== Gallus gallus Protein LSM12 (LSM12) ==

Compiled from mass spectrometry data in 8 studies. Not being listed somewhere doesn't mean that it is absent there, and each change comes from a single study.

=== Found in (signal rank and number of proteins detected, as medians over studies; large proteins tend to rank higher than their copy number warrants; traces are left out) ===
midbrain [#800 of 5800 (1 study)]
brain [#1200 of 6300 (1 study)]
embryonic fibroblasts [#980 of 2300 (1 study)]
liver [#1900 of 5300 (1 study)]
DF-1 cells (Gallus gallus with Infectious bursal disease virus) [#1400 of 2900 (1 study)]
DT40 cells [#2200 of 5100 (2 studies, 1900 to 2400)]
DF-1 cells [#1600 of 2800 (1 study)]
bursa of Fabricius (Gallus gallus with Reticuloendotheliosis virus) [#3700 of 5600 (1 study)]